**Neuronatin (NNAT) in Homo sapiens [Q16517]**

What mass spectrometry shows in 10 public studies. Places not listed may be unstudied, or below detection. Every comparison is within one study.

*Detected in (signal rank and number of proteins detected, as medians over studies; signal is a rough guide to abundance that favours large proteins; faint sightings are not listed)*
- induced neurons	#3600 of 8700 (2 studies, 3500 to 3700)
- induced pluripotent stem cells	#3600 of 7900 (3 studies, 1900 to 3900)
- stem cell-derived islets	#3200 of 4700 (1 study)
- iPSC-derived cardiac cells	#4300 of 6800 (1 study)
- COR-L24 cells	#5100 of 8500 (1 study)
- D283 Med cells	#5900 of 9600 (1 study)
- trophectoderm-like cells	#6000 of 8600 (1 study)

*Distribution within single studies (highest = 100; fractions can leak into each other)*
- fractions of neural stem cells: nucleus 100, whole 69, cytosol 33

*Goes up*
- rosiglitazone vs DMSO (8 days) [in vitro differentiated human SGBS adipocytes]: 3-fold (n=3)
- 10 µM TBBPS vs DMSO (8 days) [in vitro differentiated human SGBS adipocytes]: 2.4-fold (n=4)
- 10 µM TCBPS vs DMSO (8 days) [in vitro differentiated human SGBS adipocytes]: 2.5-fold (n=4)

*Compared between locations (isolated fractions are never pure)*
- nucleus vs cytosol [human neural stem cells]: 3-fold higher (n=4)